Title: Whole-body proteome of wild-type C. elegans at day 5 versus day 1 of adulthood [1-198 of 1586]

Synchronized wild-type (N2) hermaphrodites were kept from the late L4 stage on FUdR, which prevents progeny from developing. Whole worms were collected on day 1 and day 5 of adulthood, washed free of bacteria and lysed in urea. Total protein levels were then compared by label-free mass spectrometry. Day 5 marks young adulthood, after the main reproductive period; median lifespan in this strain is about 19 days.

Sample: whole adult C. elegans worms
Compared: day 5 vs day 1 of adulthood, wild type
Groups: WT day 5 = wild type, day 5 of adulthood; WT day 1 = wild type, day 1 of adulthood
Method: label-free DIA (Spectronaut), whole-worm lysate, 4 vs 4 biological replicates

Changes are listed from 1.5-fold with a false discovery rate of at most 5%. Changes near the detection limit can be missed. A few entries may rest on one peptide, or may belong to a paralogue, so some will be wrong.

Of 4420 proteins compared, 817 were higher and 769 lower in “WT day 5” than in “WT day 1”.

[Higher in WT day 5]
{"symbol": "R10H1.1", "accession": "Q10043", "protein name": "Uncharacterized protein R10H1.1", "fold": "27×", "replicates agreeing": "4/4"}
{"symbol": "stip-1", "accession": "Q17784", "protein name": "Septin and tuftelin-interacting protein 1 homolog", "fold": "19×", "replicates agreeing": "2/2"}
{"symbol": "CELE_R03H10.1", "accession": "Q9GYL7", "protein name": "F-box associated domain-containing protein", "fold": "18×", "replicates agreeing": "4/4"}
{"symbol": "far-3", "accession": "Q19478", "protein name": "Fatty Acid/Retinol binding protein", "fold": "13×", "replicates agreeing": "4/4"}
{"symbol": "kbp-3", "accession": "O45406", "protein name": "Kinetochore-binding protein 3", "fold": "13×", "replicates agreeing": "4/4"}
{"symbol": "CELE_T11F9.12", "accession": "G5EDH2", "protein name": "HtrL domain containing", "fold": "12×", "replicates agreeing": "3/3"}
{"symbol": "sago-2", "accession": "A0A0U1RML5", "protein name": "Piwi-like protein", "fold": "12×", "replicates agreeing": "4/4"}
{"symbol": "lys-7", "accession": "O16202", "protein name": "Lysozyme-like protein 7", "fold": "11×", "replicates agreeing": "4/4"}
{"symbol": "pals-37", "accession": "B6EU63", "protein name": "Protein containing ALS2cr12 (ALS2CR12) domain", "fold": "10×", "replicates agreeing": "4/4"}
{"symbol": "CELE_T05E12.3", "accession": "Q9XUR6", "protein name": "BTB domain-containing protein", "fold": "10×", "replicates agreeing": "4/4"}
{"symbol": "C02C2.6", "accession": "P34274", "protein name": "TIP41-like protein", "fold": "10×", "replicates agreeing": "4/4"}
{"symbol": "ins-19", "accession": "Q71UE4", "protein name": "INSulin related", "fold": "9.4×", "replicates agreeing": "4/4"}
{"symbol": "cdh-4", "accession": "Q19319", "protein name": "Cadherin-4", "fold": "9.1×", "replicates agreeing": "4/4"}
{"symbol": "met-2", "accession": "P34544", "protein name": "Histone-lysine N-methyltransferase met-2", "fold": "9.1×", "replicates agreeing": "3/3"}
{"symbol": "fbxa-136", "accession": "G5EF28", "protein name": "F-box A protein", "fold": "8.9×", "replicates agreeing": "4/4"}
{"symbol": "gale-1", "accession": "Q564Q1", "protein name": "UDP-glucose 4-epimerase", "fold": "8.8×", "replicates agreeing": "4/4"}
{"symbol": "col-153", "accession": "Q19514", "protein name": "COLlagen", "fold": "8.7×", "replicates agreeing": "4/4"}
{"symbol": "CELE_F55G11.4", "accession": "G5EC22", "protein name": "CUB-like domain-containing protein", "fold": "8.5×", "replicates agreeing": "4/4"}
{"symbol": "CELE_T27D12.1", "accession": "D1MN75", "protein name": "Major facilitator superfamily (MFS) profile domain-containing protein", "fold": "8.3×", "replicates agreeing": "4/4"}
{"symbol": "CELE_F52E1.14", "accession": "Q2PJ97", "protein name": "ZP domain-containing protein", "fold": "7.7×", "replicates agreeing": "4/4"}
{"symbol": "CELE_D1086.1", "accession": "O17726", "protein name": "T20D4.11-like domain-containing protein", "fold": "7.5×", "replicates agreeing": "4/4"}
{"symbol": "ugt-28", "accession": "P91038", "protein name": "UDP-GlucuronosylTransferase", "fold": "6.9×", "replicates agreeing": "3/3"}
{"symbol": "CELE_ZK813.7", "accession": "A5HU91", "protein name": "Neuropeptide-Like Protein", "fold": "6.9×", "replicates agreeing": "4/4"}
{"symbol": "CELE_F54B8.4", "accession": "H9G342", "protein name": "Small, acid-soluble spore protein gamma-type", "fold": "6.9×", "replicates agreeing": "4/4"}
{"symbol": "kbp-2", "accession": "Q8MNT1", "protein name": "KNL (Kinetochore null) Binding Protein", "fold": "6.5×", "replicates agreeing": "4/4"}
{"symbol": "C42D4.1", "accession": "Q18577", "protein name": "SXP/RAL-2 family protein Ani s 5-like cation-binding domain-containing protein", "fold": "6.4×", "replicates agreeing": "4/4"}
{"symbol": "C54E10.6", "accession": "O45316", "protein name": "Protein MNN4-like", "fold": "6.2×", "replicates agreeing": "4/4"}
{"symbol": "irg-4", "accession": "Q19223", "protein name": "Infection Response protein", "fold": "6.2×", "replicates agreeing": "4/4"}
{"symbol": "CELE_R09F10.5", "accession": "Q23028", "protein name": "Neuronal small secreted protein", "fold": "6.1×", "replicates agreeing": "4/4"}
{"symbol": "CELE_ZK1193.3", "accession": "Q23410", "protein name": "Uncharacterized protein", "fold": "6×", "replicates agreeing": "2/2"}
{"symbol": "C25E10.8", "accession": "Q18157", "protein name": "TIL domain-containing protein", "fold": "5.8×", "replicates agreeing": "4/4"}
{"symbol": "CELE_D1086.12", "accession": "B5U8P0", "protein name": "DUF19 domain-containing protein", "fold": "5.7×", "replicates agreeing": "4/4"}
{"symbol": "irg-3", "accession": "A0A0M7REP5", "protein name": "Infection Response protein", "fold": "5.7×", "replicates agreeing": "4/4"}
{"symbol": "CELE_T01C3.2", "accession": "Q22056", "protein name": "Transcription and mRNA export factor ENY2", "fold": "5.7×", "replicates agreeing": "4/4"}
{"symbol": "col-138", "accession": "A3QM98", "protein name": "COLlagen", "fold": "5.6×", "replicates agreeing": "3/3"}
{"symbol": "irg-5", "accession": "O02357", "protein name": "Infection Response protein", "fold": "5.6×", "replicates agreeing": "4/4"}
{"symbol": "dic-1", "accession": "B7WN63", "protein name": "DICE1 (Deleted In Cancer) homolog", "fold": "5.5×", "replicates agreeing": "4/4"}
{"symbol": "R05G6.4", "accession": "Q21755", "protein name": "Nitric oxide synthase-interacting protein homolog", "fold": "5.4×", "replicates agreeing": "4/4"}
{"symbol": "ergo-1", "accession": "O61931", "protein name": "Piwi-like protein ergo-1", "fold": "5.4×", "replicates agreeing": "4/4"}
{"symbol": "mbd-2", "accession": "G5ECR1", "protein name": "Methyl-CpG BinDing protein", "fold": "5.3×", "replicates agreeing": "4/4"}
{"symbol": "C39D10.7", "accession": "Q18529", "protein name": "Chitin-binding type-2 domain-containing protein", "fold": "5.1×", "replicates agreeing": "4/4"}
{"symbol": "ZK632.9", "accession": "P34654", "protein name": "Uncharacterized protein ZK632.9", "fold": "5×", "replicates agreeing": "4/4"}
{"symbol": "hex-1", "accession": "Q22492", "protein name": "Beta-hexosaminidase A", "fold": "5×", "replicates agreeing": "4/4"}
{"symbol": "era-1", "accession": "O45146", "protein name": "Embryonic mRna (mRNA) Anterior", "fold": "5×", "replicates agreeing": "4/4"}
{"symbol": "cdc-26", "accession": "G4RT11", "protein name": "Anaphase-promoting complex subunit CDC26", "fold": "4.8×", "replicates agreeing": "4/4"}
{"symbol": "cyp-14a5", "accession": "Q27531", "protein name": "CYtochrome P450 family", "fold": "4.7×", "replicates agreeing": "4/4"}
{"symbol": "C14C6.5", "accession": "A0A0K3AXM4", "protein name": "ShKT domain-containing protein", "fold": "4.6×", "replicates agreeing": "4/4"}
{"symbol": "dur-1", "accession": "Q19790", "protein name": "Dauer Up-Regulated", "fold": "4.6×", "replicates agreeing": "4/4"}
{"symbol": "CELE_K07C11.3", "accession": "Q21267", "protein name": "NTR domain-containing protein", "fold": "4.6×", "replicates agreeing": "4/4"}
{"symbol": "CELE_Y71H2AM.15", "accession": "H2L0S5", "protein name": "Actin interacting protein 3-like C-terminal domain-containing protein", "fold": "4.6×", "replicates agreeing": "3/3"}
{"symbol": "tag-153", "accession": "H2L031", "protein name": "NOT2/NOT3/NOT5 C-terminal domain-containing protein", "fold": "4.6×", "replicates agreeing": "4/4"}
{"symbol": "cpg-2", "accession": "P41996", "protein name": "Chondroitin proteoglycan-2", "fold": "4.5×", "replicates agreeing": "4/4"}
{"symbol": "CELE_M01H9.3", "accession": "Q95ZL3", "protein name": "Expressed conserved protein", "fold": "4.5×", "replicates agreeing": "4/4"}
{"symbol": "rnr-2", "accession": "P42170", "protein name": "Ribonucleoside-diphosphate reductase small chain", "fold": "4.5×", "replicates agreeing": "4/4"}
{"symbol": "utp-20", "accession": "Q19545", "protein name": "UTP small subunit (SSU) processome component homolog", "fold": "4.4×", "replicates agreeing": "4/4"}
{"symbol": "ctl-3", "accession": "Q8MYL7", "protein name": "Catalase", "fold": "4.4×", "replicates agreeing": "4/4"}
{"symbol": "clec-65", "accession": "O45443", "protein name": "C-type LECtin", "fold": "4.4×", "replicates agreeing": "4/4"}
{"symbol": "CELE_F48E3.4", "accession": "Q9GPA1", "protein name": "Peptidase S1 domain-containing protein", "fold": "4.4×", "replicates agreeing": "4/4"}
{"symbol": "CELE_F55G11.8", "accession": "Q9XUD6", "protein name": "CUB-like domain-containing protein", "fold": "4.4×", "replicates agreeing": "4/4"}
{"symbol": "fum-1", "accession": "Q8ITZ0", "protein name": "FUMarase", "fold": "4.3×", "replicates agreeing": "4/4"}
{"symbol": "clec-17", "accession": "O17741", "protein name": "C-type LECtin", "fold": "4.3×", "replicates agreeing": "4/4"}
{"symbol": "W03G11.3", "accession": "P49713", "protein name": "Putative alpha-L-fucosidase", "fold": "4.3×", "replicates agreeing": "4/4"}
{"symbol": "C14C6.2", "accession": "O44675", "protein name": "ShKT domain-containing protein", "fold": "4.2×", "replicates agreeing": "4/4"}
{"symbol": "skpo-1", "accession": "Q20616", "protein name": "Peroxidase skpo-1", "fold": "4.2×", "replicates agreeing": "4/4"}
{"symbol": "tep-1", "accession": "O46015", "protein name": "TEP (ThiolEster containing Protein)", "fold": "4.2×", "replicates agreeing": "4/4"}
{"symbol": "die-1", "accession": "A0A131MCL4", "protein name": "Dorsal Intercalation and Elongation defect", "fold": "4.2×", "replicates agreeing": "4/4"}
{"symbol": "cav-1", "accession": "Q94051", "protein name": "Caveolin-1", "fold": "4.2×", "replicates agreeing": "4/4"}
{"symbol": "CELE_F09B9.4", "accession": "G5EE90", "protein name": "Uncharacterized protein", "fold": "4.2×", "replicates agreeing": "4/4"}
{"symbol": "CELE_Y45F10B.3", "accession": "O62468", "protein name": "RNA-binding protein", "fold": "4.1×", "replicates agreeing": "4/4"}
{"symbol": "nasp-2", "accession": "O17687", "protein name": "NASP (Human Nuclear Autoantigenic Sperm Protein) homolog", "fold": "4.1×", "replicates agreeing": "4/4"}
{"symbol": "acdh-13", "accession": "H2KYN3", "protein name": "Acyl CoA DeHydrogenase", "fold": "4.1×", "replicates agreeing": "4/4"}
{"symbol": "C01G6.3", "accession": "Q17572", "protein name": "Lipoprotein", "fold": "4.1×", "replicates agreeing": "4/4"}
{"symbol": "CELE_E04F6.9", "accession": "Q19064", "protein name": "Periplasmic protein", "fold": "4.1×", "replicates agreeing": "4/4"}
{"symbol": "C02G6.1", "accession": "Q17592", "protein name": "Uncharacterized protein", "fold": "4×", "replicates agreeing": "4/4"}
{"symbol": "crn-2", "accession": "G5EG18", "protein name": "Cell death-related nuclease 2", "fold": "4×", "replicates agreeing": "4/4"}
{"symbol": "tbb-6", "accession": "G5EF01", "protein name": "Tubulin beta chain", "fold": "4×", "replicates agreeing": "4/4"}
{"symbol": "srp-1", "accession": "G5EE40", "protein name": "Serine or cysteine protease inhibitor", "fold": "4×", "replicates agreeing": "4/4"}
{"symbol": "C34H4.1", "accession": "O45144", "protein name": "Amine oxidase", "fold": "4×", "replicates agreeing": "4/4"}
{"symbol": "CELE_Y43F8B.11", "accession": "Q9XWY1", "protein name": "T20D4.11-like domain-containing protein", "fold": "3.9×", "replicates agreeing": "4/4"}
{"symbol": "CELE_R04F11.3", "accession": "Q21730", "protein name": "DNA polymerase delta subunit 3", "fold": "3.9×", "replicates agreeing": "4/4"}
{"symbol": "vab-10", "accession": "A0A1N7SYP3", "protein name": "Microtubule-actin cross-linking factor 1", "fold": "3.9×", "replicates agreeing": "4/4"}
{"symbol": "CELE_Y55F3BR.1", "accession": "Q9N341", "protein name": "ATP-dependent RNA helicase DDX1", "fold": "3.9×", "replicates agreeing": "4/4"}
{"symbol": "clec-4", "accession": "Q9NAK5", "protein name": "C-type LECtin", "fold": "3.8×", "replicates agreeing": "4/4"}
{"symbol": "hcp-6", "accession": "Q95Y84", "protein name": "Condensin-2 complex subunit hcp-6", "fold": "3.8×", "replicates agreeing": "4/4"}
{"symbol": "CELE_ZK1193.4", "accession": "Q23412", "protein name": "Uncharacterized protein", "fold": "3.7×", "replicates agreeing": "4/4"}
{"symbol": "arr-1", "accession": "P51485", "protein name": "Beta-arrestin arr-1", "fold": "3.7×", "replicates agreeing": "4/4"}
{"symbol": "lea-1", "accession": "H2FLK8", "protein name": "Plant Late Embryo Abundant (LEA) related", "fold": "3.7×", "replicates agreeing": "4/4"}

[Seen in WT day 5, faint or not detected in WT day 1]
{"symbol": "CELE_Y47H9C.1", "accession": "Q9XWE2", "description": "CUB_2 domain-containing protein", "replicates detected": "4/4"}
{"symbol": "CELE_F08B12.4", "accession": "H9G2R5", "description": "Secreted protein", "replicates detected": "4/4"}
{"symbol": "CELE_W09D10.5", "accession": "O18184", "description": "N-acetylgalactosaminide beta-1,3-galactosyltransferase", "replicates detected": "4/4"}
{"symbol": "CELE_T16G12.7", "accession": "K8FE09", "description": "Serine/threonine-protein phosphatase", "replicates detected": "4/4"}

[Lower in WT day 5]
{"gene": "CELE_ZK1320.13", "protein id": "Q5FC82", "protein": "Purkinje cell protein 4-like protein 1", "fold": "20×", "replicates agreeing": "2/2"}
{"gene": "abhd-12", "protein id": "Q965S2", "protein": "ABHydrolase Domain containing homolog", "fold": "19×", "replicates agreeing": "2/2"}
{"gene": "CELE_F15E6.3", "protein id": "G5ECT2", "protein": "RNA binding protein", "fold": "18×", "replicates agreeing": "2/2"}
{"gene": "CELE_F55A11.6", "protein id": "G3MU11", "protein": "GST C-terminal domain-containing protein", "fold": "15×", "replicates agreeing": "3/3"}
{"gene": "pnk-1", "protein id": "H2KYP7", "protein": "PaNtothenate Kinase", "fold": "11×", "replicates agreeing": "3/3"}
{"gene": "lys-4", "protein id": "Q20964", "protein": "LYSozyme", "fold": "11×", "replicates agreeing": "4/4"}
{"gene": "CELE_M04B2.4", "protein id": "Q21504", "protein": "FAD-dependent oxidoreductase domain-containing protein 1", "fold": "9.7×", "replicates agreeing": "3/3"}
{"gene": "lin-54", "protein id": "Q95QD7", "protein": "Protein lin-54", "fold": "9.6×", "replicates agreeing": "2/2"}
{"gene": "CELE_T16A9.5", "protein id": "Q22524", "protein": "Membrane transporter protein", "fold": "7.4×", "replicates agreeing": "4/4"}
{"gene": "let-363", "protein id": "Q95Q95", "protein": "Target of rapamycin homolog", "fold": "7.4×", "replicates agreeing": "2/2"}
{"gene": "pro-3", "protein id": "Q9NEU2", "protein": "Protein SDA1 homolog", "fold": "7.3×", "replicates agreeing": "2/2"}
{"gene": "nlp-31/nlp-29/nlp-28", "protein id": "O44662", "protein": "Neuropeptide-like protein 31", "fold": "7×", "replicates agreeing": "4/4"}
{"gene": "top-1", "protein id": "O17966", "protein": "DNA topoisomerase 1", "fold": "6.8×", "replicates agreeing": "2/2"}
{"gene": "ilys-3", "protein id": "O76357", "protein": "Invertebrate-type lysozyme 3", "fold": "6.7×", "replicates agreeing": "4/4"}
{"gene": "jmjd-5", "protein id": "Q17765", "protein": "JuMonJi (Transcription factor) Domain protein", "fold": "6.7×", "replicates agreeing": "4/4"}
{"gene": "eas-1", "protein id": "Q20263", "protein": "Probable Golgi transport protein 1", "fold": "6.6×", "replicates agreeing": "2/2"}
{"gene": "his-3", "protein id": "P09588", "protein": "Histone H2A", "fold": "6.4×", "replicates agreeing": "4/4"}
{"gene": "ifp-1", "protein id": "Q09501", "protein": "Intermediate filament protein ifp-1", "fold": "6×", "replicates agreeing": "3/3"}
{"gene": "tag-280", "protein id": "Q9U3J2", "protein": "Transmembrane protein", "fold": "5.9×", "replicates agreeing": "4/4"}
{"gene": "CELE_Y69A2AR.16", "protein id": "M1ZJV8", "protein": "Exportin-4", "fold": "5.9×", "replicates agreeing": "3/3"}
{"gene": "CELE_Y106G6H.8", "protein id": "Q9U2Z9", "protein": "Transmembrane protein 256 homolog", "fold": "5.8×", "replicates agreeing": "4/4"}
{"gene": "fat-1", "protein id": "Q9NEQ0", "protein": "Omega-3 fatty acid desaturase fat-1", "fold": "5.7×", "replicates agreeing": "3/3"}
{"gene": "rps-29", "protein id": "P90983", "protein": "Ribosomal Protein, Small subunit", "fold": "5.7×", "replicates agreeing": "4/4"}
{"gene": "cni-1", "protein id": "Q22361", "protein": "Protein cornichon homolog 1", "fold": "5.6×", "replicates agreeing": "4/4"}
{"gene": "CELE_F44D12.2", "protein id": "Q20392", "protein": "DUF7622 domain-containing protein", "fold": "5.6×", "replicates agreeing": "3/3"}
{"gene": "C51E3.9", "protein id": "Q8MQ99", "protein": "Methyltransf_11 domain-containing protein", "fold": "5.6×", "replicates agreeing": "4/4"}
{"gene": "mrps-33", "protein id": "Q19685", "protein": "Mitochondrial Ribosomal Protein, Small", "fold": "5.5×", "replicates agreeing": "2/2"}
{"gene": "CELE_Y57G11C.43", "protein id": "Q7YTI4", "protein": "Protein KTI12 homolog", "fold": "5.5×", "replicates agreeing": "2/2"}
{"gene": "fmo-2", "protein id": "G5EBJ9", "protein": "Flavin-containing monooxygenase", "fold": "5.5×", "replicates agreeing": "4/4"}
{"gene": "unc-97", "protein id": "P50464", "protein": "LIM domain-containing protein unc-97", "fold": "5.5×", "replicates agreeing": "2/2"}
{"gene": "ZK1236.5", "protein id": "P34621", "protein": "Uncharacterized protein ZK1236.5", "fold": "5.3×", "replicates agreeing": "4/4"}
{"gene": "C17H12.2", "protein id": "O45086", "protein": "Mab-21 domain-containing protein", "fold": "5.2×", "replicates agreeing": "2/2"}
{"gene": "acdh-1", "protein id": "H2KZG6", "protein": "Acyl CoA DeHydrogenase", "fold": "5.2×", "replicates agreeing": "4/4"}
{"gene": "cyp-29a2", "protein id": "G5EC97", "protein": "CYtochrome P450 family", "fold": "5.2×", "replicates agreeing": "3/3"}
{"gene": "lin-41", "protein id": "Q9U489", "protein": "Protein lin-41", "fold": "5.1×", "replicates agreeing": "4/4"}
{"gene": "nas-20", "protein id": "Q22396", "protein": "Zinc metalloproteinase nas-20", "fold": "5.1×", "replicates agreeing": "4/4"}
{"gene": "gkow-1", "protein id": "Q21924", "protein": "G-patch domain and KOW motifs-containing protein homolog 1", "fold": "5×", "replicates agreeing": "4/4"}
{"gene": "CELE_F21H7.5", "protein id": "O45386", "protein": "Major sperm protein", "fold": "5×", "replicates agreeing": "4/4"}
{"gene": "hil-5", "protein id": "O01833", "protein": "Histone H1.5", "fold": "5×", "replicates agreeing": "4/4"}
{"gene": "ifb-2", "protein id": "Q19286", "protein": "Intermediate filament protein ifb-2", "fold": "5×", "replicates agreeing": "4/4"}
{"gene": "elo-5", "protein id": "Q20300", "protein": "Long chain fatty acid elongase 5", "fold": "4.9×", "replicates agreeing": "4/4"}
{"gene": "let-858", "protein id": "Q17336", "protein": "Pre-mRNA-splicing factor CWC22 homolog", "fold": "4.9×", "replicates agreeing": "2/2"}
{"gene": "rpl-28", "protein id": "Q21930", "protein": "Large ribosomal subunit protein eL28", "fold": "4.8×", "replicates agreeing": "4/4"}
{"gene": "CELE_Y49F6B.2", "protein id": "Q9N4U1", "protein": "Fcf2 pre-rRNA processing C-terminal domain-containing protein", "fold": "4.8×", "replicates agreeing": "3/3"}
{"gene": "C35D10.10", "protein id": "Q18484", "protein": "Thioredoxin-related transmembrane protein 2 homolog", "fold": "4.7×", "replicates agreeing": "3/3"}
{"gene": "aps-1", "protein id": "O16369", "protein": "AdaPtin, Small chain (Clathrin associated complex)", "fold": "4.7×", "replicates agreeing": "4/4"}
{"gene": "mrps-21", "protein id": "Q9GYI2", "protein": "Mitochondrial Ribosomal Protein, Small", "fold": "4.7×", "replicates agreeing": "2/2"}
{"gene": "retr-1", "protein id": "P34431", "protein": "Retrotransposon-like protein 1", "fold": "4.6×", "replicates agreeing": "2/2"}
{"gene": "hil-4", "protein id": "O17536", "protein": "Histone H1.4", "fold": "4.6×", "replicates agreeing": "4/4"}
{"gene": "acox-1.2", "protein id": "O62137", "protein": "Acyl-coenzyme A oxidase acox-1.2", "fold": "4.6×", "replicates agreeing": "4/4"}
{"gene": "ZK370.4", "protein id": "Q02331", "protein": "Patatin-like phospholipase domain-containing protein ZK370.4", "fold": "4.6×", "replicates agreeing": "2/2"}
{"gene": "mrpl-20", "protein id": "Q9NAG2", "protein": "Mitochondrial Ribosomal Protein, Large", "fold": "4.5×", "replicates agreeing": "4/4"}
{"gene": "CELE_Y9C9A.16", "protein id": "J7SF87", "protein": "Sulfide:quinone oxidoreductase, mitochondrial", "fold": "4.5×", "replicates agreeing": "3/3"}
{"gene": "acox-1.5", "protein id": "P34355", "protein": "Probable acyl-coenzyme A oxidase acox-1.5", "fold": "4.4×", "replicates agreeing": "4/4"}
{"gene": "rpl-34", "protein id": "A3QMC5", "protein": "Ribosomal Protein, Large subunit", "fold": "4.4×", "replicates agreeing": "4/4"}
{"gene": "grsp-3", "protein id": "Q18444", "protein": "Glycine Rich Secreted Protein", "fold": "4.4×", "replicates agreeing": "4/4"}
{"gene": "mak-2", "protein id": "Q965G5", "protein": "MAP kinase-activated protein kinase mak-2", "fold": "4.3×", "replicates agreeing": "4/4"}
{"gene": "mpk-1", "protein id": "P39745", "protein": "Mitogen-activated protein kinase mpk-1", "fold": "4.2×", "replicates agreeing": "4/4"}
{"gene": "nep-2", "protein id": "O44857", "protein": "Neprilysin-2", "fold": "4.2×", "replicates agreeing": "3/3"}
{"gene": "mop-25.1", "protein id": "Q21643", "protein": "MO25 (MOuse embryo scaffolding Protein) homolog", "fold": "4.1×", "replicates agreeing": "4/4"}
{"gene": "chd-7", "protein id": "O61845", "protein": "Chromodomain and Helicase Domain protein", "fold": "4.1×", "replicates agreeing": "4/4"}
{"gene": "rpl-39", "protein id": "P52814", "protein": "Large ribosomal subunit protein eL39", "fold": "4.1×", "replicates agreeing": "4/4"}
{"gene": "fat-2", "protein id": "G5EGA5", "protein": "Delta(12) fatty acid desaturase fat-2", "fold": "4.1×", "replicates agreeing": "4/4"}
{"gene": "rps-25", "protein id": "P52821", "protein": "Small ribosomal subunit protein eS25", "fold": "4×", "replicates agreeing": "4/4"}
{"gene": "rpl-13", "protein id": "P91128", "protein": "Large ribosomal subunit protein eL13", "fold": "4×", "replicates agreeing": "4/4"}
{"gene": "CELE_W06A7.2", "protein id": "Q23186", "protein": "Uncharacterized protein", "fold": "3.9×", "replicates agreeing": "4/4"}
{"gene": "sph-1", "protein id": "O44511", "protein": "SynaptoPHysin", "fold": "3.9×", "replicates agreeing": "4/4"}
{"gene": "F54F2.9", "protein id": "P34454", "protein": "Uncharacterized protein F54F2.9", "fold": "3.9×", "replicates agreeing": "4/4"}
{"gene": "ent-2", "protein id": "Q93871", "protein": "Equilibrative Nucleoside Transporter", "fold": "3.9×", "replicates agreeing": "4/4"}
{"gene": "rpl-11.2", "protein id": "Q19162", "protein": "Large ribosomal subunit protein uL5B", "fold": "3.9×", "replicates agreeing": "4/4"}
{"gene": "sec-10", "protein id": "Q18406", "protein": "Exocyst complex component 5", "fold": "3.9×", "replicates agreeing": "4/4"}
{"gene": "ifd-1", "protein id": "Q86DC6", "protein": "Intermediate filament protein ifd-1", "fold": "3.8×", "replicates agreeing": "4/4"}
{"gene": "ugt-1", "protein id": "Q17403", "protein": "UDP-GlucuronosylTransferase", "fold": "3.8×", "replicates agreeing": "4/4"}
{"gene": "CELE_Y51A2D.18", "protein id": "Q9XXQ4", "protein": "Major facilitator superfamily (MFS) profile domain-containing protein", "fold": "3.8×", "replicates agreeing": "2/2"}
{"gene": "ngp-1", "protein id": "Q9U365", "protein": "Nucleolar GTP-binding protein 2", "fold": "3.8×", "replicates agreeing": "4/4"}
{"gene": "T26G10.1", "protein id": "P34580", "protein": "Putative ATP-dependent RNA helicase T26G10.1", "fold": "3.7×", "replicates agreeing": "3/3"}
{"gene": "CELE_F27C1.6", "protein id": "P91280", "protein": "Small-subunit processome", "fold": "3.7×", "replicates agreeing": "4/4"}
{"gene": "pges-2", "protein id": "Q21925", "protein": "ProstaGlandin E Synthase homolog", "fold": "3.7×", "replicates agreeing": "4/4"}
{"gene": "acs-19", "protein id": "Q18496", "protein": "Acetyl-coenzyme A synthetase", "fold": "3.7×", "replicates agreeing": "4/4"}
{"gene": "sqst-2", "protein id": "Q9N3Z0", "protein": "SeQueSTosome related", "fold": "3.7×", "replicates agreeing": "4/4"}
{"gene": "F13B12.1", "protein id": "Q19375", "protein": "IWS1-like protein", "fold": "3.7×", "replicates agreeing": "4/4"}
{"gene": "gldi-11", "protein id": "Q23525", "protein": "SURF6 homolog gldi-11", "fold": "3.7×", "replicates agreeing": "4/4"}
{"gene": "let-767", "protein id": "Q09517", "protein": "Very-long-chain 3-oxooacyl-coA reductase let-767", "fold": "3.6×", "replicates agreeing": "4/4"}
{"gene": "CELE_ZK742.4", "protein id": "Q23091", "protein": "NADH:flavin oxidoreductase/NADH oxidase N-terminal domain-containing protein", "fold": "3.6×", "replicates agreeing": "4/4"}
{"gene": "CELE_Y57A10A.23", "protein id": "Q9NA78", "protein": "Thioredoxin domain-containing protein", "fold": "3.6×", "replicates agreeing": "4/4"}
{"gene": "dkc-1", "protein id": "O17919", "protein": "Putative H/ACA ribonucleoprotein complex subunit 4", "fold": "3.6×", "replicates agreeing": "4/4"}
{"gene": "acs-1", "protein id": "Q9UAV8", "protein": "Fatty Acid CoA Synthetase family", "fold": "3.5×", "replicates agreeing": "4/4"}

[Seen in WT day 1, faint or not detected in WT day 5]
{"gene name": "fat-6", "accession": "G5EGN2", "description": "Delta(9)-fatty-acid desaturase fat-6", "replicates detected": "4/4"}
{"gene name": "sid-3", "accession": "Q10925", "description": "Tyrosine-protein kinase sid-3", "replicates detected": "4/4"}
{"gene name": "CELE_F07A5.2", "accession": "Q19138", "description": "Expressed conserved protein", "replicates detected": "4/4"}
{"gene name": "CELE_T09A5.15", "accession": "Q7YTK7", "description": "Small integral membrane protein 26", "replicates detected": "4/4"}
{"gene name": "C26C6.9", "accession": "Q7YX71", "description": "GOLD domain-containing protein", "replicates detected": "4/4"}
{"gene name": "CELE_Y87G2A.19", "accession": "Q56VY4", "description": "LITAF domain-containing protein", "replicates detected": "4/4"}
{"gene name": "cnc-8", "accession": "Q9XVW3", "description": "CaeNaCin (Caenorhabditis bacteriocin)", "replicates detected": "4/4"}
{"gene name": "mboa-7", "accession": "Q19468", "description": "Membrane-bound acylglycerophosphatidylinositol O-acyltransferase mboa-7", "replicates detected": "4/4"}
{"gene name": "ugt-63", "accession": "Q9GZD1", "description": "UDP-GlucuronosylTransferase", "replicates detected": "4/4"}
{"gene name": "zen-4", "accession": "G5EC43", "description": "Kinesin-like protein", "replicates detected": "4/4"}
{"gene name": "CELE_W05F2.6", "accession": "Q9TYT7", "description": "RRM domain-containing protein", "replicates detected": "4/4"}
{"gene name": "pmp-4", "accession": "O45730", "description": "Peroxisomal Membrane Protein related", "replicates detected": "4/4"}
{"gene name": "ptr-23", "accession": "G5EE13", "description": "PaTched Related family", "replicates detected": "4/4"}
{"gene name": "C17F3.1", "accession": "O44946", "description": "Lipoprotein", "replicates detected": "4/4"}
{"gene name": "ugt-18", "accession": "Q23323", "description": "UDP-glucuronosyltransferase", "replicates detected": "4/4"}
{"gene name": "lron-8", "accession": "Q9N5D7", "description": "ELRR (Extracellular Leucine-Rich Repeat) ONly", "replicates detected": "4/4"}
{"gene name": "CELE_K10B3.1", "accession": "G4S035", "description": "Small EDRK-rich factor-like N-terminal domain-containing protein", "replicates detected": "4/4"}
{"gene name": "ugt-21", "accession": "Q18361", "description": "UDP-glucuronosyltransferase", "replicates detected": "4/4"}
{"gene name": "CELE_T05E7.1", "accession": "O01862", "description": "BAAT_C domain-containing protein", "replicates detected": "4/4"}
{"gene name": "pitr-3", "accession": "Q17455", "description": "Phosphate transporter", "replicates detected": "4/4"}

Ribosomal proteins and histones tend to be lower by day 5, while secreted proteins tend to be higher. The lipid desaturases shift downward: fat-1 is lower and fat-6 was not detected at day 5. Lysozymes move in opposite directions, with lys-7 up and lys-4 and ilys-3 down.